mRpL37 (Large ribosomal subunit protein mL37) in Drosophila melanogaster [Q9VGW9]

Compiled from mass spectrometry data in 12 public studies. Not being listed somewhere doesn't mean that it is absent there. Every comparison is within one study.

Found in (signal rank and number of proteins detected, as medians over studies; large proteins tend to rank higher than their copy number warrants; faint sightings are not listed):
flight muscle | rank 300 of 2200 (1 study)
embryo | rank 780 of 1600 (1 study)
whole body | rank 1700 of 4900 (2 studies, 1300 to 2200)
testis | rank 2000 of 5700 (1 study)
prepupa | rank 2300 of 6900 (1 study)
larva | rank 2000 of 5100 (2 studies, 1400 to 2600)
head | rank 2500 of 5300 (3 studies, 2300 to 2500)

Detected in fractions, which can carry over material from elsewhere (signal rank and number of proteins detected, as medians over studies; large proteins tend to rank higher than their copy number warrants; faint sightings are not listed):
L2-4 cells, membranes | rank 980 of 3900 (1 study)
L2-4 cells, final pellet | rank 930 of 3300 (1 study)

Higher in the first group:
heterozygous dilp1 mutation vs mtDNA mutator alone [whole third instar Drosophila melanogaster larvae]: 1.5× (n=4)
Fl(2)d knockdown vs lacZ control knockdown [Drosophila S2R+ cells]: 2× (n=4)
Virilizer knockdown vs lacZ control knockdown [Drosophila S2R+ cells]: 1.6× (n=4)

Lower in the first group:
POLγ exonuclease-deficient mtDNA mutator vs tamas wild-type control [whole third instar Drosophila melanogaster larvae]: 1.6× (n=4)

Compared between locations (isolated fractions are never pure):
jump muscle vs flight muscle [Drosophila melanogaster]: 3× lower (n=2)